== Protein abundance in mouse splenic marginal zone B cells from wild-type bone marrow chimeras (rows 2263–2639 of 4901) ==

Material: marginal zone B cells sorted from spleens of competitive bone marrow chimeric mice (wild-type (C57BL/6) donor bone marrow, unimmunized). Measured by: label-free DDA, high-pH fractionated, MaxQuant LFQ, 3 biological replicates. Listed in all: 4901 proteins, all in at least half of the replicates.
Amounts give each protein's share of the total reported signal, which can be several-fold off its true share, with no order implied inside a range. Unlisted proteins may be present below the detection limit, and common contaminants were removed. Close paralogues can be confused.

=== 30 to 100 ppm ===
- Abcd1 – ATP-binding cassette sub-family D member 1
- Abraxas2 – BRISC complex subunit Abraxas 2
- Acaca – Acetyl-CoA carboxylase 1
- Acad10 – Acyl-CoA dehydrogenase family member 10
- Acap2 – Arf-GAP with coiled-coil, ANK repeat and PH domain-containing protein 2
- Acbd3 – Golgi resident protein GCP60
- Agap2 – Arf-GAP with GTPase, ANK repeat and PH domain-containing protein 2
- Ahctf1 – Protein ELYS
- Akt1 – RAC-alpha serine/threonine-protein kinase
- Angel2 – Protein angel homolog 2
- Ankfy1 – Rabankyrin-5
- Ap3b1 – AP-3 complex subunit beta-1
- Apoo – MICOS complex subunit Mic26
- Araf – Serine/threonine-protein kinase A-Raf
- Arfgef1 – Brefeldin A-inhibited guanine nucleotide-exchange protein 1
- Arid1b – AT-rich interactive domain-containing protein 1B
- Arl6ip6 – ADP-ribosylation factor-like protein 6-interacting protein 6
- Asl – Argininosuccinate lyase
- Atad1 – Outer mitochondrial transmembrane helix translocase
- Atp1b3 – Sodium/potassium-transporting ATPase subunit beta-3
- Atp6v1c1 – V-type proton ATPase subunit C 1
- Atp6v1d – V-type proton ATPase subunit D
- Atp6v1h – V-type proton ATPase subunit H
- Aup1 – Lipid droplet-regulating VLDL assembly factor AUP1
- Baz1a – Bromodomain adjacent to zinc finger domain protein 1A
- Bcl11a – BCL11 transcription factor A
- Becn1 – Beclin-1
- Bms1 – BMS1 homolog, ribosome assembly protein (Yeast)
- Bola1 – BolA-like protein 1
- Brd2 – Bromodomain-containing protein 2
- Bud23 – 18S rRNA (guanine-N(7))-methyltransferase
- Ccdc127 – Coiled-coil domain-containing protein 127
- Ccm2 – Cerebral cavernous malformations protein 2 homolog
- Cd72 – B-cell differentiation antigen CD72
- Cdipt – CDP-diacylglycerol--inositol 3-phosphatidyltransferase
- Chchd4 – Mitochondrial intermembrane space import and assembly protein 40
- Chmp1a – Charged multivesicular body protein 1a
- Chmp2b – Charged multivesicular body protein 2b
- Ckap4 – Cytoskeleton-associated protein 4
- Cltb – Clathrin light chain B
- Cnpy4 – Protein canopy homolog 4
- Col4a1 – Collagen alpha-1(IV) chain
- Commd3 – COMM domain-containing protein 3
- Coq3 – Ubiquinone biosynthesis O-methyltransferase, mitochondrial
- Coq8a – Atypical kinase COQ8A, mitochondrial
- Csde1 – Cold shock domain-containing protein E1
- Csnk2a2 – Casein kinase II subunit alpha'
- Ctdp1 – RNA polymerase II subunit A C-terminal domain phosphatase
- Cul1 – Cullin-1
- Cul4b – Cullin-4B
- Cyb561a3 – Lysosomal membrane ascorbate-dependent ferrireductase CYB561A3
- Cyth1 – Cytohesin-1
- D8Ertd738e – Leydig cell tumor 10 kDa protein homolog
- Dbr1 – Lariat debranching enzyme
- Dcaf13 – DDB1- and CUL4-associated factor 13
- Dctn3 – Dynactin subunit 3
- Dcxr – L-xylulose reductase
- Ddx24 – ATP-dependent RNA helicase DDX24
- Ddx27 – Probable ATP-dependent RNA helicase DDX27
- Ddx41 – Probable ATP-dependent RNA helicase DDX41
- Ddx54 – ATP-dependent RNA helicase DDX54
- Ddx56 – Probable ATP-dependent RNA helicase DDX56
- Def6 – Differentially expressed in FDCP 6
- Derpc – Decreased expression in renal and prostate cancer protein
- Dffb – DNA fragmentation factor subunit beta
- Dhrs1 – Dehydrogenase/reductase SDR family member 1
- Dhx16 – Pre-mRNA-splicing factor ATP-dependent RNA helicase DHX16
- Dlgap4 – Disks large-associated protein 4
- Dmap1 – DNA methyltransferase 1-associated protein 1
- Dock11 – Dedicator of cytokinesis protein 11
- Dpp4 – Dipeptidyl peptidase 4
- Dpp9 – Dipeptidyl peptidase 9
- Drg2 – Developmentally-regulated GTP-binding protein 2
- Edc3 – Enhancer of mRNA-decapping protein 3
- Eif2a – Eukaryotic translation initiation factor 2A
- Eif2b2 – Translation initiation factor eIF2B subunit beta
- Eif2b4 – Translation initiation factor eIF2B subunit delta
- Eif2b5 – Translation initiation factor eIF2B subunit epsilon
- Elp1 – Elongator complex protein 1
- Emc1 – ER membrane protein complex subunit 1
- Emc8 – ER membrane protein complex subunit 8
- Endod1 – Endonuclease domain-containing 1 protein
- Eny2 – Transcription and mRNA export factor ENY2
- Ep400 – E1A-binding protein p400
- Ero1a – ERO1-like protein alpha
- Esyt2 – Extended synaptotagmin-2
- Fam114a2 – Protein FAM114A2
- Fam76b – Protein FAM76B
- Fgd3 – FYVE, RhoGEF and PH domain-containing protein 3
- Fhit – Bis(5'-adenosyl)-triphosphatase
- G3bp2 – Ras GTPase-activating protein-binding protein 2
- Gadd45gip1 – Large ribosomal subunit protein mL64
- Gga2 – ADP-ribosylation factor-binding protein GGA2
- Ggps1 – Geranylgeranyl pyrophosphate synthase
- Gimap5 – GTPase IMAP family member 5
- Glrx5 – Glutaredoxin-related protein 5, mitochondrial
- Gmeb2 – Glucocorticoid modulatory element-binding protein 2
- Gmfb – Glia maturation factor beta
- Gpatch11 – G patch domain-containing protein 11
- Gpkow – G-patch domain and KOW motifs-containing protein
- Grk6 – G protein-coupled receptor kinase 6
- Gusb – Beta-glucuronidase
- Hdhd5 – Haloacid dehalogenase-like hydrolase domain-containing 5
- Hmbs – Porphobilinogen deaminase
- Hnrnph2 – Heterogeneous nuclear ribonucleoprotein H2
- Hscb – Iron-sulfur cluster co-chaperone protein HscB
- Hspg2 – Basement membrane-specific heparan sulfate proteoglycan core protein
- Hvcn1 – Voltage-gated hydrogen channel 1
- Idh1 – Isocitrate dehydrogenase [NADP] cytoplasmic
- Igbp1 – Immunoglobulin-binding protein 1
- Imp3 – U3 small nucleolar ribonucleoprotein protein IMP3
- Ints11 – Integrator complex subunit 11
- Ints12 – Integrator complex subunit 12
- IntS13 – Integrator complex subunit 13
- Ints6 – Integrator complex subunit 6
- Ipo9 – Importin-9
- Irag2 – Inositol 1,4,5-triphosphate receptor associated 2
- Irak4 – Interleukin-1 receptor-associated kinase 4
- Irf4 – Interferon regulatory factor 4
- Irgq – Immunity-related GTPase family Q protein
- Isy1 – Pre-mRNA-splicing factor ISY1 homolog
- Kbtbd11 – Kelch repeat and BTB domain-containing protein 11
- Lage3 – EKC/KEOPS complex subunit Lage3
- Lancl2 – LanC-like protein 2
- Larp1 – La-related protein 1
- Larp7 – La-related protein 7
- Lars1 – Leucine--tRNA ligase, cytoplasmic
- Leo1 – RNA polymerase-associated protein LEO1
- Lsm3 – U6 snRNA-associated Sm-like protein LSm3
- Lyar – Cell growth-regulating nucleolar protein
- Lyrm4 – LYR motif-containing protein 4
- Macf1 – Microtubule-actin cross-linking factor 1, isoforms 1/2/3/4
- Maco1 – Macoilin
- Mad2l1 – Mitotic spindle assembly checkpoint protein MAD2A
- Man2a1 – Alpha-mannosidase 2
- Map1s – Microtubule-associated protein 1S
- Max – Protein max
- Mcmbp – Mini-chromosome maintenance complex-binding protein
- Mepce – 7SK snRNA methylphosphate capping enzyme
- Metap1 – Methionine aminopeptidase 1
- Mettl3 – N(6)-adenosine-methyltransferase catalytic subunit METTL3
- Mff – Mitochondrial fission factor
- Mlycd – Malonyl-CoA decarboxylase, mitochondrial
- Mpp1 – 55 kDa erythrocyte membrane protein
- Mrpl1 – Large ribosomal subunit protein uL1m
- Mrpl11 – Large ribosomal subunit protein uL11m
- Mrpl2 – Large ribosomal subunit protein uL2m
- Mrpl23 – Large ribosomal subunit protein uL23m
- Mrpl27 – Large ribosomal subunit protein bL27m
- Mrpl4 – Large ribosomal subunit protein uL4m
- Mrpl44 – Large ribosomal subunit protein mL44
- Mrpl45 – Large ribosomal subunit protein mL45
- Mrpl46 – Large ribosomal subunit protein mL46
- Mrpl58 – Large ribosomal subunit protein mL62
- Mrps34 – Small ribosomal subunit protein mS34
- Msh6 – DNA mismatch repair protein Msh6
- Mtcl1 – Microtubule cross-linking factor 1
- Mtif2 – Translation initiation factor IF-2, mitochondrial
- Mtnd1 – NADH-ubiquinone oxidoreductase chain 1
- Mtor – Serine/threonine-protein kinase mTOR
- Mtpap – Poly(A) RNA polymerase, mitochondrial
- Myef2 – Myelin expression factor 2
- Naxd – ATP-dependent (S)-NAD(P)H-hydrate dehydratase
- Ndufb9 – NADH dehydrogenase [ubiquinone] 1 beta subcomplex subunit 9
- Nedd9 – Enhancer of filamentation 1
- Nfyb – Nuclear transcription factor Y subunit beta
- Ngdn – Neuroguidin
- Noc2l – Nucleolar complex protein 2 homolog
- Noc4l – Nucleolar complex protein 4 homolog
- Nol11 – Nucleolar protein 11
- Nol6 – Nucleolar protein 6
- Nop14 – Nucleolar protein 14
- Nop9 – Nucleolar protein 9
- Nsa2 – Ribosome biogenesis protein NSA2 homolog
- Nt5c3b – 7-methylguanosine phosphate-specific 5'-nucleotidase
- Ntpcr – Cancer-related nucleoside-triphosphatase homolog
- Nubp1 – Cytosolic Fe-S cluster assembly factor NUBP1
- Nudcd1 – NudC domain-containing protein 1
- Nudcd2 – NudC domain-containing protein 2
- Nudt3 – Diphosphoinositol polyphosphate phosphohydrolase 1
- Nup107 – Nuclear pore complex protein Nup107
- Oxa1l – Mitochondrial inner membrane protein OXA1L
- P01638 – Ig kappa chain V-V region L6
- Pcid2 – PCI domain-containing protein 2
- Pdcl3 – Phosducin-like protein 3
- Pdhx – Pyruvate dehydrogenase protein X component, mitochondrial
- Pepd – Xaa-Pro dipeptidase
- Pfdn4 – Prefoldin subunit 4
- Pfdn6 – Prefoldin subunit 6
- Phip – PH-interacting protein
- Pigs – GPI-anchor transamidase component PIGS
- Pip4p1 – Type 1 phosphatidylinositol 4,5-bisphosphate 4-phosphatase
- Plec – Plectin
- Plekhf2 – Pleckstrin homology domain-containing family F member 2
- Plin3 – Perilipin-3
- Pnpo – Pyridoxine-5'-phosphate oxidase
- Pole3 – DNA polymerase epsilon subunit 3
- Polr1c – DNA-directed RNA polymerases I and III subunit RPAC1
- Pou2af1 – POU domain class 2-associating factor 1
- Ppan – Suppressor of SWI4 1 homolog
- Ppie – Peptidyl-prolyl cis-trans isomerase E
- Ppil2 – RING-type E3 ubiquitin-protein ligase PPIL2
- Ppp1r10 – Serine/threonine-protein phosphatase 1 regulatory subunit 10
- Ppp1r21 – Protein phosphatase 1 regulatory subunit 21
- Ppp4c – Serine/threonine-protein phosphatase 4 catalytic subunit
- Prcc – Papillary Renal Cell carcinoma (Translocation-associated)
- Prkce – Protein kinase C epsilon type
- Psme3ip1 – PSME3-interacting protein
- Ptp4a2 – Protein tyrosine phosphatase type IVA 2
- Ptrh2 – Peptidyl-tRNA hydrolase 2, mitochondrial
- Q8WUR0 – Protein C19orf12 homolog
- Rab35 – Ras-related protein Rab-35
- Rabgap1 – Rab GTPase-activating protein 1
- Ralgps2 – Ras-specific guanine nucleotide-releasing factor RalGPS2
- Rars2 – Probable arginine--tRNA ligase, mitochondrial
- Rasa3 – Ras GTPase-activating protein 3
- Rbm28 – RNA-binding protein 28
- Rbm33 – RNA-binding protein 33
- Rdh14 – Retinol dehydrogenase 14
- Rfc2 – Replication factor C subunit 2
- Rfc3 – Replication factor C subunit 3
- Rhof – Rho-related GTP-binding protein RhoF
- Rhot1 – Mitochondrial Rho GTPase 1
- Ripk3 – Receptor-interacting serine/threonine-protein kinase 3
- Rnf20 – E3 ubiquitin-protein ligase BRE1A
- Rnf213 – E3 ubiquitin-protein ligase RNF213
- Rnf40 – E3 ubiquitin-protein ligase BRE1B
- Romo1 – Reactive oxygen species modulator 1
- Rps19bp1 – Active regulator of SIRT1
- Rps6ka5 – Ribosomal protein S6 kinase alpha-5
- Rrp15 – RRP15-like protein
- Sap130 – Histone deacetylase complex subunit SAP130
- Scaf4 – SR-related and CTD-associated factor 4
- Sdad1 – Protein SDA1 homolog
- Sec23ip – SEC23-interacting protein
- Sh3glb2 – Endophilin-B2
- Sirt7 – NAD-dependent protein deacetylase sirtuin-7
- Slc25a22 – Mitochondrial glutamate carrier 1
- Slc30a7 – Zinc transporter 7
- Smad2 – Mothers against decapentaplegic homolog 2
- Smarca2 – SWI/SNF-related matrix-associated actin-dependent regulator of chromatin subfamily A member 2
- Smarcd1 – SWI/SNF-related matrix-associated actin-dependent regulator of chromatin subfamily D member 1
- Smyd5 – Protein-lysine N-trimethyltransferase SMYD5
- Snf8 – Vacuolar-sorting protein SNF8
- Sp3 – Transcription factor Sp3
- Spag7 – Sperm-associated antigen 7
- Spr – Sepiapterin reductase
- Srp9 – Signal recognition particle 9 kDa protein
- Srpk1 – SRSF protein kinase 1
- Stat2 – Signal transducer and activator of transcription 2
- Stk26 – Serine/threonine-protein kinase 26
- Strn4 – Striatin-4
- Supt6h – Transcription elongation factor SPT6
- Suz12 – Polycomb protein Suz12
- Syne3 – Nesprin-3
- Tamm41 – Phosphatidate cytidylyltransferase, mitochondrial
- Tbcd – Tubulin-specific chaperone D
- Tbrg4 – FAST kinase domain-containing protein 4
- Terf2ip – Telomeric repeat-binding factor 2-interacting protein 1
- Tex10 – Testis-expressed protein 10
- Tfip11 – Tuftelin-interacting protein 11
- Thap11 – THAP domain-containing protein 11
- Thoc1 – THO complex subunit 1
- Thoc6 – THO complex subunit 6 homolog
- Thoc7 – THO complex subunit 7 homolog
- Thyn1 – Thymocyte nuclear protein 1
- Timm13 – Mitochondrial import inner membrane translocase subunit Tim13
- Timm17b – Mitochondrial import inner membrane translocase subunit Tim17-B
- Tm6sf1 – Transmembrane 6 superfamily member 1
- Tnpo3 – Transportin-3
- Tp53bp1 – TP53-binding protein 1
- Tradd – Tumor necrosis factor receptor type 1-associated DEATH domain protein
- Trappc11 – Trafficking protein particle complex subunit 11
- Trappc6b – Trafficking protein particle complex subunit 6B
- Trim33 – E3 ubiquitin-protein ligase TRIM33
- Trim5 – Tripartite motif-containing 5
- Trmt1l – tRNA (guanine(27)-N(2))-dimethyltransferase
- Tsg101 – Tumor susceptibility gene 101 protein
- Ttll12 – Tubulin--tyrosine ligase-like protein 12
- Txndc5 – Thioredoxin domain-containing protein 5
- Txnrd2 – Thioredoxin reductase 2, mitochondrial
- Uba3 – NEDD8-activating enzyme E1 catalytic subunit
- Ube2h – Ubiquitin-conjugating enzyme E2 H
- Ube2j1 – Ubiquitin-conjugating enzyme E2 J1
- Ube2r2 – Ubiquitin-conjugating enzyme E2 R2
- Ubqln2 – Ubiquilin-2
- Ubr2 – E3 ubiquitin-protein ligase UBR2
- Ubr4 – E3 ubiquitin-protein ligase UBR4
- Ufm1 – Ubiquitin-fold modifier 1
- Ufsp2 – Ufm1-specific protease 2
- Unc119 – Protein unc-119 homolog A
- Usf1 – Upstream stimulatory factor 1
- Usp15 – Ubiquitin carboxyl-terminal hydrolase 15
- Usp24 – Ubiquitin carboxyl-terminal hydrolase 24
- Utp14a – U3 small nucleolar RNA-associated protein 14 homolog A
- Utp6 – U3 small nucleolar RNA-associated protein 6 homolog
- Vac14 – Protein VAC14 homolog
- Vamp8 – Vesicle-associated membrane protein 8
- Vps18 – Vacuolar protein sorting-associated protein 18 homolog
- Vps35l – VPS35 endosomal protein-sorting factor-like
- Vti1b – Vesicle transport through interaction with t-SNAREs homolog 1B
- Vwa8 – von Willebrand factor A domain-containing protein 8
- Washc2 – WASH complex subunit 2
- Wbp2 – WW domain-binding protein 2
- Wdr3 – WD repeat-containing protein 3
- Wdr33 – pre-mRNA 3' end processing protein WDR33
- Wdr37 – WD repeat-containing protein 37
- Wdr75 – WD repeat-containing protein 75
- Xpo5 – Exportin-5
- Ylpm1 – YLP motif-containing protein 1
- Zmat2 – Zinc finger matrin-type protein 2
- Zmynd8 – Zinc finger, MYND-type containing 8

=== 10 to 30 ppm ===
- Abhd12 – Lysophosphatidylserine lipase ABHD12
- Abhd14b – Putative protein-lysine deacylase ABHD14B
- Aldh1b1 – Aldehyde dehydrogenase X, mitochondrial
- Armc1 – Armadillo repeat-containing protein 1
- Ccdc9 – Coiled-coil domain-containing protein 9
- Cd44 – CD44 antigen
- Cdc23 – Cell division cycle protein 23 homolog
- Cr1l – Complement component receptor 1-like protein
- Crebrf – CREB3 regulatory factor
- Dut – Deoxyuridine 5'-triphosphate nucleotidohydrolase
- Ehd3 – EH domain-containing protein 3
- Elmo2 – Engulfment and cell motility protein 2
- Eloa – Elongin-A
- Emc2 – ER membrane protein complex subunit 2
- Eno3 – Beta-enolase
- Exoc7 – Exocyst complex component 7
- Faim – Fas apoptotic inhibitory molecule 1
- Gdpgp1 – GDP-D-glucose phosphorylase 1
- Gtf3c1 – General transcription factor 3C polypeptide 1
- Hdgfl3 – Hepatoma-derived growth factor-related protein 3
- Hexb – Beta-hexosaminidase subunit beta
- Htt – Huntingtin
- Iscu – Iron-sulfur cluster assembly enzyme ISCU
- Kat8 – Histone acetyltransferase KAT8
- Llph – Protein LLP homolog
- Lmna – Prelamin-A/C
- Map2k3 – Dual specificity mitogen-activated protein kinase kinase 3
- Map2k4 – Dual specificity mitogen-activated protein kinase kinase 4
- Mapk3 – Mitogen-activated protein kinase 3
- Mettl26 – Methyltransferase-like 26
- Mgat1 – Alpha-1,3-mannosyl-glycoprotein 2-beta-N-acetylglucosaminyltransferase
- Mmtag2 – Multiple myeloma tumor-associated protein 2 homolog
- Mrpl57 – Large ribosomal subunit protein mL63
- Msh2 – DNA mismatch repair protein Msh2
- Ncstn – Nicastrin
- Nedd4 – E3 ubiquitin-protein ligase NEDD4
- Npc1 – NPC intracellular cholesterol transporter 1
- Nup160 – Nuclear pore complex protein Nup160
- Nxt1 – NTF2-related export protein 1
- P03977 – Ig kappa chain V-III region 50S10.1
- Pdk1 – [Pyruvate dehydrogenase (acetyl-transferring)] kinase isozyme 1, mitochondrial
- Plbd1 – Phospholipase B-like 1
- Polb – DNA polymerase beta
- Pold3 – DNA polymerase delta subunit 3
- Ppme1 – Protein phosphatase methylesterase 1
- Pwp2 – Periodic tryptophan protein 2 homolog
- Rab22a – Ras-related protein Rab-22A
- Ric8a – Chaperone Ric-8A
- Rin3 – Ras and Rab interactor 3
- Rock1 – Rho-associated protein kinase 1
- Sde2 – Splicing regulator SDE2
- Sh3gl1 – Endophilin-A2
- Snip1 – Smad nuclear-interacting protein 1
- Soat1 – Sterol O-acyltransferase 1
- Spout1 – 28S rRNA (uridine-N(3))-methyltransferase
- Srbd1 – S1 RNA-binding domain-containing protein 1
- Srpra – Signal recognition particle receptor subunit alpha
- Surf4 – Surfeit locus protein 4
- Utp20 – Small subunit processome component 20 homolog
- Virma – Protein virilizer homolog
- Wdr44 – WD repeat-containing protein 44
- Wdr46 – WD repeat-containing protein 46
- Xrcc1 – DNA repair protein XRCC1
- Zfp62 – Zinc finger protein 62
- Zpr1 – Zinc finger protein ZPR1